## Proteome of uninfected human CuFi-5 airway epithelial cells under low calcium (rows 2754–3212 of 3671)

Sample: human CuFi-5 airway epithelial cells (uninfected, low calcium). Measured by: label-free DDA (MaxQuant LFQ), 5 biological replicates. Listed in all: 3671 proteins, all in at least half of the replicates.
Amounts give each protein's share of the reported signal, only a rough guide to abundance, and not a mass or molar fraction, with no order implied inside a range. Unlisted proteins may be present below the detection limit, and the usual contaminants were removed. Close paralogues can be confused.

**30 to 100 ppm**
* ABCB6 (ATP-binding cassette sub-family B member 6)
* ACSF2 (Medium-chain acyl-CoA ligase ACSF2, mitochondrial)
* ADAM15 (Disintegrin and metalloproteinase domain-containing protein 15)
* ADD1 (Alpha-adducin)
* AFDN (Afadin)
* AGO2 (Protein argonaute-2)
* AKAP1 (A-kinase anchor protein 1, mitochondrial)
* ANAPC7 (Anaphase-promoting complex subunit 7)
* AP1S1 (AP-1 complex subunit sigma-1A)
* ARFRP1 (ADP-ribosylation factor-related protein 1)
* ARPC1A (Actin-related protein 2/3 complex subunit 1A)
* ARSA (Arylsulfatase A)
* ATRX (Transcriptional regulator ATRX)
* BAZ2A (Bromodomain adjacent to zinc finger domain protein 2A)
* BRD4 (Bromodomain-containing protein 4)
* C1GALT1C1 (C1GALT1-specific chaperone 1)
* CAB39 (Calcium-binding protein 39)
* CBFB (Core-binding factor subunit beta)
* CD99L2 (CD99 antigen-like protein 2)
* CDC42EP1 (Cdc42 effector protein 1)
* CDCA8 (Borealin)
* CDIPT (CDP-diacylglycerol--inositol 3-phosphatidyltransferase)
* CDK17 (Cyclin-dependent kinase 17)
* CDK2 (Cyclin-dependent kinase 2)
* CDK4 (Cyclin-dependent kinase 4)
* CDK5RAP1 (Mitochondrial tRNA methylthiotransferase CDK5RAP1)
* CEP170 (Centrosomal protein of 170 kDa)
* CHAMP1 (Chromosome alignment-maintaining phosphoprotein 1)
* CHD1 (Chromodomain-helicase-DNA-binding protein 1)
* CIAPIN1 (Anamorsin)
* CLCC1 (Chloride channel CLIC-like protein 1)
* CMSS1 (Protein CMSS1)
* CNN1 (Calponin-1)
* COQ8B (Atypical kinase COQ8B, mitochondrial)
* CORO2A (Coronin-2A)
* CRKL (Crk-like protein)
* CSPG4 (Chondroitin sulfate proteoglycan 4)
* CUL2 (Cullin-2)
* CUL3 (Cullin-3)
* DAG1 (Dystroglycan 1)
* DAXX (Death domain-associated protein 6)
* DDX49 (Probable ATP-dependent RNA helicase DDX49)
* DHODH (Dihydroorotate dehydrogenase (quinone), mitochondrial)
* DPF2 (Zinc finger protein ubi-d4)
* DRAP1 (Dr1-associated corepressor)
* DSG3 (Desmoglein-3)
* DYNLRB1 (Dynein light chain roadblock-type 1)
* ECPAS (Proteasome adapter and scaffold protein ECM29)
* EIF2B1 (Translation initiation factor eIF2B subunit alpha)
* EPN1 (Epsin-1)
* ERAL1 (GTPase Era, mitochondrial)
* ERCC2 (General transcription and DNA repair factor IIH helicase subunit XPD)
* ERLEC1 (Endoplasmic reticulum lectin 1)
* ESF1 (ESF1 homolog)
* FAHD2A (Oxaloacetate tautomerase FAHD2A, mitochondrial)
* FAM241A (Uncharacterized protein FAM241A)
* FOSL1 (Fos-related antigen 1)
* FUCA1 (Tissue alpha-L-fucosidase)
* GCLM (Glutamate--cysteine ligase regulatory subunit)
* GFM2 (Ribosome-releasing factor 2, mitochondrial)
* GFUS (GDP-L-fucose synthase)
* GIGYF2 (GRB10-interacting GYF protein 2)
* GLT8D1 (Glycosyltransferase 8 domain-containing protein 1)
* GOSR2 (Golgi SNAP receptor complex member 2)
* GPR89B/GPR89A (Golgi pH regulator B)
* GUSB (Beta-glucuronidase)
* HDGFL3 (Hepatoma-derived growth factor-related protein 3)
* HIP1R (Huntingtin-interacting protein 1-related protein)
* HSPE1-MOB4 (10 kDa heat shock protein, mitochondrial)
* IFIT2 (Interferon-induced protein with tetratricopeptide repeats 2)
* IL18 (Interleukin-18)
* IMPDH1 (Inosine-5'-monophosphate dehydrogenase 1)
* INTS1 (Integrator complex subunit 1)
* IPO9 (Importin-9)
* ISOC1 (Isochorismatase domain-containing protein 1)
* ISOC2 (Isochorismatase domain-containing protein 2)
* IWS1 (Protein IWS1 homolog)
* KRAS (GTPase KRas)
* LACTB (Serine beta-lactamase-like protein LACTB, mitochondrial)
* LPCAT4 (Lysophospholipid acyltransferase LPCAT4)
* LPXN (Leupaxin)
* LRP1 (Prolow-density lipoprotein receptor-related protein 1)
* LRRC47 (Leucine-rich repeat-containing protein 47)
* LSM14B (Protein LSM14 homolog B)
* LTBP2 (Latent-transforming growth factor beta-binding protein 2)
* MALSU1 (Mitochondrial assembly of ribosomal large subunit protein 1)
* MARK2 (Serine/threonine-protein kinase MARK2)
* MBOAT2 (Membrane-bound glycerophospholipid O-acyltransferase 2)
* MCMBP (Mini-chromosome maintenance complex-binding protein)
* MCTS1/MCTS2 (Malignant T-cell-amplified sequence 1)
* MICU1 (Calcium uptake protein 1, mitochondrial)
* MIDEAS (Mitotic deacetylase-associated SANT domain protein)
* MPHOSPH8 (M-phase phosphoprotein 8)
* MRM3 (rRNA methyltransferase 3, mitochondrial)
* MSH6 (DNA mismatch repair protein Msh6)
* MST1R (Macrophage-stimulating protein receptor)
* NCAPH (Condensin complex subunit 2)
* NECAP2 (Adaptin ear-binding coat-associated protein 2)
* NELFB (Negative elongation factor B)
* NMNAT1 (Nicotinamide/nicotinic acid mononucleotide adenylyltransferase 1)
* NUDT19 (Acyl-coenzyme A diphosphatase NUDT19)
* NVL (Nuclear valosin-containing protein-like)
* NXN (Nucleoredoxin)
* OASL (2'-5'-oligoadenylate synthase-like protein)
* OSBP (Oxysterol-binding protein 1)
* PACSIN2 (Protein kinase C and casein kinase substrate in neurons protein 2)
* PAIP1 (Polyadenylate-binding protein-interacting protein 1)
* PALS2 (Protein PALS2)
* PCCA (Propionyl-CoA carboxylase alpha chain, mitochondrial)
* PCNP (PEST proteolytic signal-containing nuclear protein)
* PEX13 (Peroxisomal membrane protein PEX13)
* PFDN6 (Prefoldin subunit 6)
* PGM3 (Phosphoacetylglucosamine mutase)
* PIGU (GPI-anchor transamidase component PIGU)
* PIK3R4 (Phosphoinositide 3-kinase regulatory subunit 4)
* PLSCR3 (Phospholipid scramblase 3)
* PLXNA1 (Plexin-A1)
* PLXNA2 (Plexin-A2)
* PMVK (Phosphomevalonate kinase)
* PNPO (Pyridoxine-5'-phosphate oxidase)
* POGLUT1 (Protein O-glucosyltransferase 1)
* PPIG (Peptidyl-prolyl cis-trans isomerase G)
* PPP5C (Serine/threonine-protein phosphatase 5)
* PPWD1 (Peptidylprolyl isomerase domain and WD repeat-containing protein 1)
* PTPN11 (Tyrosine-protein phosphatase non-receptor type 11)
* PTRH1 (Peptidyl-tRNA hydrolase)
* PYM1 (Partner of Y14 and mago)
* QRSL1 (Glutamyl-tRNA(Gln) amidotransferase subunit A, mitochondrial)
* QSOX2 (Sulfhydryl oxidase 2)
* RAB23 (Ras-related protein Rab-23)
* RARS2 (Probable arginine--tRNA ligase, mitochondrial)
* RBBP6 (E3 ubiquitin-protein ligase RBBP6)
* RBMXL1 (RNA binding motif protein, X-linked-like-1)
* RCC1L (RCC1-like G exchanging factor-like protein)
* RDH13 (Retinol dehydrogenase 13)
* RDH14 (Retinol dehydrogenase 14)
* RIDA (2-iminobutanoate/2-iminopropanoate deaminase)
* RIOX2 (Ribosomal oxygenase 2)
* RNF20 (E3 ubiquitin-protein ligase BRE1A)
* RNF40 (E3 ubiquitin-protein ligase BRE1B)
* RNPEP (Aminopeptidase B)
* RPP30 (Ribonuclease P protein subunit p30)
* RPP40 (Ribonuclease P protein subunit p40)
* RSL24D1 (Probable ribosome biogenesis protein RLP24)
* S100A8 (Protein S100-A8)
* SCRN1 (Secernin-1)
* SEC11C (Signal peptidase complex catalytic subunit SEC11C)
* SFRP1 (Secreted frizzled-related protein 1)
* SHC1 (SHC-transforming protein 1)
* SLC12A9 (Solute carrier family 12 member 9)
* SLC20A1 (Sodium-dependent phosphate transporter 1)
* SLC35E1 (Solute carrier family 35 member E1)
* SLC9A1 (Sodium/hydrogen exchanger 1)
* SLFN5 (Schlafen family member 5)
* SLK (STE20-like serine/threonine-protein kinase)
* SLX9 (Ribosome biogenesis protein SLX9 homolog)
* SMAD2 (Mothers against decapentaplegic homolog 2)
* SNCA (Alpha-synuclein)
* SNX5 (Sorting nexin-5)
* SP110 (Sp110 nuclear body protein)
* SPNS1 (Protein spinster homolog 1)
* SPOUT1 (28S rRNA (uridine-N(3))-methyltransferase)
* SPRYD7 (SPRY domain-containing protein 7)
* STXBP1 (Syntaxin-binding protein 1)
* STXBP3 (Syntaxin-binding protein 3)
* TIPRL (TIP41-like protein)
* TMA16 (Translation machinery-associated protein 16)
* TMEM201 (Transmembrane protein 201)
* TMUB1 (Transmembrane and ubiquitin-like domain-containing protein 1)
* TNS3 (Tensin-3)
* TOR1B (Torsin-1B)
* TOX4 (TOX high mobility group box family member 4)
* TRMT5 (tRNA (guanine(37)-N(1))-methyltransferase)
* TSG101 (Tumor susceptibility gene 101 protein)
* TSPYL1 (Testis-specific Y-encoded-like protein 1)
* TXNDC15 (Thioredoxin domain-containing protein 15)
* UBA6 (Ubiquitin-like modifier-activating enzyme 6)
* UBAC2 (Ubiquitin-associated domain-containing protein 2)
* UBAP2 (Ubiquitin-associated protein 2)
* UBR4 (E3 ubiquitin-protein ligase UBR4)
* UBR5 (E3 ubiquitin-protein ligase UBR5)
* UFD1 (Ubiquitin recognition factor in ER-associated degradation protein 1)
* VBP1 (Prefoldin subunit 3)
* WDHD1 (WD repeat and HMG-box DNA-binding protein 1)
* WIZ (Protein Wiz)
* WLS (Protein wntless homolog)
* YAP1 (Transcriptional coactivator YAP1)
* ZC3H15 (Zinc finger CCCH domain-containing protein 15)
* ZMYM4 (Zinc finger MYM-type protein 4)

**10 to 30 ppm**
* ABCB10 (ATP-binding cassette sub-family B member 10, mitochondrial)
* ABHD16A (Phosphatidylserine lipase ABHD16A)
* ACSS2 (Acetyl-coenzyme A synthetase, cytoplasmic)
* ADD3 (Gamma-adducin)
* AEBP1 (Adipocyte enhancer-binding protein 1)
* AGR2 (Anterior gradient protein 2 homolog)
* AIP (AH receptor-interacting protein)
* AKR1C2 (Aldo-keto reductase family 1 member C2)
* ALAS1 (5-aminolevulinate synthase, non-specific, mitochondrial)
* ALG9 (Alpha-1,2-mannosyltransferase ALG9)
* ANLN (Anillin)
* APOBEC3C (DNA dC->dU-editing enzyme APOBEC-3C)
* APOOL (MICOS complex subunit MIC27)
* AREG (Amphiregulin)
* ARID1B (AT-rich interactive domain-containing protein 1B)
* ARL2 (ADP-ribosylation factor-like protein 2)
* ASCC3 (Activating signal cointegrator 1 complex subunit 3)
* ASH2L (Set1/Ash2 histone methyltransferase complex subunit ASH2)
* ATG3 (Ubiquitin-like-conjugating enzyme ATG3)
* ATP13A3 (Polyamine-transporting ATPase 13A3)
* ATP6V1D (V-type proton ATPase subunit D)
* ATPAF1 (ATP synthase mitochondrial F1 complex assembly factor 1)
* BABAM2 (BRISC and BRCA1-A complex member 2)
* BAD (Bcl2-associated agonist of cell death)
* BAIAP2L1 (BAR/IMD domain-containing adapter protein 2-like 1)
* BCKDK (Branched-chain alpha-ketoacid dehydrogenase kinase)
* BOD1L1 (Biorientation of chromosomes in cell division protein 1-like 1)
* BOLA3 (BolA-like protein 3)
* C1GALT1 (Glycoprotein-N-acetylgalactosamine 3-beta-galactosyltransferase 1)
* CAMK2D (Calcium/calmodulin-dependent protein kinase type II subunit delta)
* CAMLG (Guided entry of tail-anchored proteins factor CAMLG)
* CCDC90B (Coiled-coil domain-containing protein 90B, mitochondrial)
* CCNH (Cyclin-H)
* CD2BP2 (CD2 antigen cytoplasmic tail-binding protein 2)
* CD46 (Membrane cofactor protein)
* CDC16 (Cell division cycle protein 16 homolog)
* CDC20 (Cell division cycle protein 20 homolog)
* CDC23 (Cell division cycle protein 23 homolog)
* CDC40 (Pre-mRNA-processing factor 17)
* CDC42BPB (Serine/threonine-protein kinase MRCK beta)
* CDCA5 (Sororin)
* CDKAL1 (Threonylcarbamoyladenosine tRNA methylthiotransferase)
* CETN2 (Centrin-2)
* CHAF1A (Chromatin assembly factor 1 subunit A)
* CHAF1B (Chromatin assembly factor 1 subunit B)
* CHRAC1 (Chromatin accessibility complex protein 1)
* CLMP (CXADR-like membrane protein)
* CLUH (Clustered mitochondria protein homolog)
* COASY (Bifunctional coenzyme A synthase)
* COL8A1 (Collagen alpha-1(VIII) chain)
* COMMD3 (COMM domain-containing protein 3)
* COMTD1 (Catechol O-methyltransferase domain-containing protein 1)
* COPS7A (COP9 signalosome complex subunit 7a)
* CSK (Tyrosine-protein kinase CSK)
* CSRP2 (Cysteine and glycine-rich protein 2)
* CUL1 (Cullin-1)
* CUL4A (Cullin-4A)
* CUSTOS (Protein CUSTOS)
* CUX1 (Homeobox protein cut-like 1)
* DDX20 (Probable ATP-dependent RNA helicase DDX20)
* DDX51 (ATP-dependent RNA helicase DDX51)
* DDX55 (ATP-dependent RNA helicase DDX55)
* DHTKD1 (2-oxoadipate dehydrogenase complex component E1)
* DHX16 (Pre-mRNA-splicing factor ATP-dependent RNA helicase DHX16)
* DHX37 (Probable ATP-dependent RNA helicase DHX37)
* DLGAP4 (Disks large-associated protein 4)
* DNAJB6 (DnaJ homolog subfamily B member 6)
* DNAJC1 (DnaJ homolog subfamily C member 1)
* DNAJC19 (Mitochondrial import inner membrane translocase subunit TIM14)
* DPP7 (Dipeptidyl peptidase 2)
* DUSP11 (RNA/RNP complex-1-interacting phosphatase)
* DUSP14 (Dual specificity protein phosphatase 14)
* DYNLT1 (Dynein light chain Tctex-type 1)
* EARS2 (Nondiscriminating glutamyl-tRNA synthetase EARS2, mitochondrial)
* ECSIT (Evolutionarily conserved signaling intermediate in Toll pathway, mitochondrial)
* EDEM3 (ER degradation-enhancing alpha-mannosidase-like protein 3)
* EHMT1 (Histone-lysine N-methyltransferase EHMT1)
* EMP3 (Epithelial membrane protein 3)
* ENAH (Protein enabled homolog)
* EPN2 (Epsin-2)
* EXOC4 (Exocyst complex component 4)
* EXT2 (Exostosin-2)
* FAM50A (Protein FAM50A)
* FAM83B (Protein FAM83B)
* FANCI (Fanconi anemia group I protein)
* FNBP4 (Formin-binding protein 4)
* FOXK1 (Forkhead box protein K1)
* FOXRED1 (FAD-dependent oxidoreductase domain-containing protein 1)
* FUCA2 (Plasma alpha-L-fucosidase)
* GALE (UDP-glucose 4-epimerase)
* GATB (Glutamyl-tRNA(Gln) amidotransferase subunit B, mitochondrial)
* GEMIN4 (Gem-associated protein 4)
* GLRX (Glutaredoxin-1)
* GMPPB (Mannose-1-phosphate guanylyltransferase catalytic subunit beta)
* GNL1 (Guanine nucleotide-binding protein-like 1)
* GOLGA3 (Golgin subfamily A member 3)
* GOLGA4 (Golgin subfamily A member 4)
* GOLGA5 (Golgin subfamily A member 5)
* GORASP1 (Golgi reassembly-stacking protein 1)
* GPAT4 (Glycerol-3-phosphate acyltransferase 4)
* GPKOW (G-patch domain and KOW motifs-containing protein)
* GPR180 (Integral membrane protein GPR180)
* GTF2F1 (General transcription factor IIF subunit 1)
* GYS1 (Glycogen [starch] synthase, muscle)
* HAX1 (HCLS1-associated protein X-1)
* HOMER3 (Homer protein homolog 3)
* HS2ST1 (Heparan sulfate 2-O-sulfotransferase 1)
* HSDL1 (Inactive hydroxysteroid dehydrogenase-like protein 1)
* HSPA14 (Heat shock 70 kDa protein 14)
* HSPBP1 (Hsp70-binding protein 1)
* IDE (Insulin-degrading enzyme)
* IGF1R (Insulin-like growth factor 1 receptor)
* INCENP (Inner centromere protein)
* INIP (SOSS complex subunit C)
* INTS11 (Integrator complex subunit 11)
* INTS4 (Integrator complex subunit 4)
* INTS7 (Integrator complex subunit 7)
* KAT7 (Histone acetyltransferase KAT7)
* KIAA2013 (Uncharacterized protein KIAA2013)
* KIF22 (Kinesin-like protein KIF22)
* KIF2C (Kinesin-like protein KIF2C)
* KIRREL1 (Kin of IRRE-like protein 1)
* KMT2A (Histone-lysine N-methyltransferase 2A)
* KNOP1 (Lysine-rich nucleolar protein 1)
* L2HGDH (L-2-hydroxyglutarate dehydrogenase, mitochondrial)
* LANCL1 (Glutathione S-transferase LANCL1)
* LARP7 (La-related protein 7)
* LNPK (Endoplasmic reticulum junction formation protein lunapark)
* LPP (Lipoma-preferred partner)
* LRWD1 (Leucine-rich repeat and WD repeat-containing protein 1)
* LSR (Lipolysis-stimulated lipoprotein receptor)
* LY75 (Lymphocyte antigen 75)
* MAGED2 (Melanoma-associated antigen D2)
* MAPK14 (Mitogen-activated protein kinase 14)
* MBD1 (Methyl-CpG-binding domain protein 1)
* MED23 (Mediator of RNA polymerase II transcription subunit 23)
* MEN1 (Menin)
* MFN1 (Mitofusin-1)
* MICA (MHC class I polypeptide-related sequence A)
* MICALL1 (MICAL-like protein 1)
* MORF4L2 (Mortality factor 4-like protein 2)
* MOSPD2 (Motile sperm domain-containing protein 2)
* MRGBP (MRG/MORF4L-binding protein)
* MT-ND4 (NADH-ubiquinone oxidoreductase chain 4)
* MTA3 (Metastasis-associated protein MTA3)
* MTIF3 (Translation initiation factor IF-3, mitochondrial)
* MX2 (Interferon-induced GTP-binding protein Mx2)
* NAGK (N-acetyl-D-glucosamine kinase)
* NCAPD2 (Condensin complex subunit 1)
* NCAPG (Condensin complex subunit 3)
* NCBP3 (Nuclear cap-binding protein subunit 3)
* NEDD4 (E3 ubiquitin-protein ligase NEDD4)
* NEDD8 (Ubiquitin-like protein NEDD8)
* NELFCD (Negative elongation factor C/D)
* NFIC (Nuclear factor 1 C-type)
* NOA1 (Nitric oxide-associated protein 1)
* NRBP1 (Nuclear receptor-binding protein)
* NRM (Nurim)
* NRP1 (Neuropilin-1)
* NSD2 (Histone-lysine N-methyltransferase NSD2)
* NSUN5 (28S rRNA (cytosine-C(5))-methyltransferase)
* NTMT1 (N-terminal Xaa-Pro-Lys N-methyltransferase 1)
* OGA (Protein O-GlcNAcase)
* OGT (UDP-N-acetylglucosamine--peptide N-acetylglucosaminyltransferase 110 kDa subunit)
* ORC3 (Origin recognition complex subunit 3)
* ORC4 (Origin recognition complex subunit 4)
* OSBPL3 (Oxysterol-binding protein-related protein 3)
* OSTF1 (Osteoclast-stimulating factor 1)
* PBDC1 (Protein PBDC1)
* PBRM1 (Protein polybromo-1)
* PBXIP1 (Pre-B-cell leukemia transcription factor-interacting protein 1)
* PDPR (Pyruvate dehydrogenase phosphatase regulatory subunit, mitochondrial)
* PELO (Protein pelota homolog)
* PEX16 (Peroxisomal membrane protein PEX16)
* PFAS (Phosphoribosylformylglycinamidine synthase)
* PHF3 (PHD finger protein 3)
* PHLDA2 (Pleckstrin homology-like domain family A member 2)
* PIN1 (Peptidyl-prolyl cis-trans isomerase NIMA-interacting 1)
* PIP4K2C (Phosphatidylinositol 5-phosphate 4-kinase type-2 gamma)
* PITPNA (Phosphatidylinositol transfer protein alpha isoform)
* PKN2 (Serine/threonine-protein kinase N2)
* PLEKHG3 (Pleckstrin homology domain-containing family G member 3)
* POFUT2 (GDP-fucose protein O-fucosyltransferase 2)
* POLD1 (DNA polymerase delta catalytic subunit)
* POLR1D (DNA-directed RNA polymerases I and III subunit RPAC2)
* POLR1F (DNA-directed RNA polymerase I subunit RPA43)
* POLR2D (DNA-directed RNA polymerase II subunit RPB4)
* PPFIBP1 (Liprin-beta-1)
* PPID (Peptidyl-prolyl cis-trans isomerase D)
* PPME1 (Protein phosphatase methylesterase 1)
* PPP2R5D (Serine/threonine-protein phosphatase 2A 56 kDa regulatory subunit delta isoform)
* PPP3R1 (Calcineurin subunit B type 1)
* PPP4R3A (Serine/threonine-protein phosphatase 4 regulatory subunit 3A)
* PPT2 (Lysosomal thioesterase PPT2)
* PRKACB (cAMP-dependent protein kinase catalytic subunit beta)
* PRPS2 (Ribose-phosphate pyrophosphokinase 2)
* PTDSS2 (Phosphatidylserine synthase 2)
* PTPN12 (Tyrosine-protein phosphatase non-receptor type 12)
* PUS1 (Pseudouridylate synthase 1 homolog)
* QSOX1 (Sulfhydryl oxidase 1)
* RABL3 (Rab-like protein 3)
* RBM26 (RNA-binding protein 26)
* RBM5 (RNA-binding protein 5)
* RBX1 (E3 ubiquitin-protein ligase RBX1)
* RHEB (GTP-binding protein Rheb)
* RMND1 (Required for meiotic nuclear division protein 1 homolog)
* RNF170 (E3 ubiquitin-protein ligase RNF170)
* RP2 (Protein XRP2)
* RRAGC (Ras-related GTP-binding protein C)
* RREB1 (Ras-responsive element-binding protein 1)
* RRP36 (Ribosomal RNA processing protein 36 homolog)
* RTN4IP1 (NAD(P)H oxidoreductase RTN4IP1, mitochondrial)
* RUFY1 (RUN and FYVE domain-containing protein 1)
* SEC23IP (SEC23-interacting protein)
* SEC24B (Protein transport protein Sec24B)
* SEC24D (Protein transport protein Sec24D)
* SELENOS (Selenoprotein S)
* SEPHS1 (Selenide, water dikinase 1)
* SFXN2 (Sideroflexin-2)
* SH3GLB1 (Endophilin-B1)
* SH3PXD2B (SH3 and PX domain-containing protein 2B)
* SKIC2 (Superkiller complex protein 2)
* SLC12A4 (Solute carrier family 12 member 4)
* SLC20A2 (Sodium-dependent phosphate transporter 2)
* SLC25A32 (Solute carrier family 25 member 32)
* SLC27A6 (Long-chain fatty acid transport protein 6)
* SLC30A5 (Proton-coupled zinc antiporter SLC30A5)
* SLC44A2 (Choline transporter-like protein 2)
* SLMAP (Sarcolemmal membrane-associated protein)
* SMDT1 (Essential MCU regulator, mitochondrial)
* SNTB2 (Beta-2-syntrophin)
* SOWAHC (Ankyrin repeat domain-containing protein SOWAHC)
* SRA1 (Steroid receptor RNA activator 1)
* STX18 (Syntaxin-18)
* SUMF1 (Formylglycine-generating enzyme)
* TFIP11 (Tuftelin-interacting protein 11)
* THG1L (Probable tRNA(His) guanylyltransferase)
* THNSL1 (Threonine synthase-like 1)
* THOC7 (THO complex subunit 7)
* TIMM29 (Mitochondrial import inner membrane translocase subunit Tim29)
* TINAGL1 (Tubulointerstitial nephritis antigen-like)
* TMEM161A (Transmembrane protein 161A)
* TNFRSF10B (Tumor necrosis factor receptor superfamily member 10B)
* TNFRSF12A (Tumor necrosis factor receptor superfamily member 12A)
* TRABD (TraB domain-containing protein)
* TRAPPC3 (Trafficking protein particle complex subunit 3)
* TRIM33 (E3 ubiquitin-protein ligase TRIM33)
* TRRAP (Transformation/transcription domain-associated protein)
* TXNDC9 (Thioredoxin domain-containing protein 9)
* UBA3 (NEDD8-activating enzyme E1 catalytic subunit)
* UBE2J1 (Ubiquitin-conjugating enzyme E2 J1)
* UBL5 (Ubiquitin-like protein 5)
* UBQLN2 (Ubiquilin-2)
* UHRF2 (E3 ubiquitin-protein ligase UHRF2)
* URB2 (Unhealthy ribosome biogenesis protein 2 homolog)
* USE1 (Vesicle transport protein USE1)
* VPS4A (Vacuolar protein sorting-associated protein 4A)
* WAC (WW domain-containing adapter protein with coiled-coil)
* WDR26 (WD repeat-containing protein 26)
* XPNPEP1 (Xaa-Pro aminopeptidase 1)
* XPOT (Exportin-T)
* XRCC1 (DNA repair protein XRCC1)
* XRCC4 (DNA repair protein XRCC4)
* ZBTB7A (Zinc finger and BTB domain-containing protein 7A)
* ZC3H4 (Zinc finger CCCH domain-containing protein 4)
* ZCCHC8 (Zinc finger CCHC domain-containing protein 8)
* ZFP36L2 (mRNA decay activator protein ZFP36L2)
* ZNF281 (Zinc finger protein 281)
* ZNF512 (Zinc finger protein 512)
* ZRANB2 (Zinc finger Ran-binding domain-containing protein 2)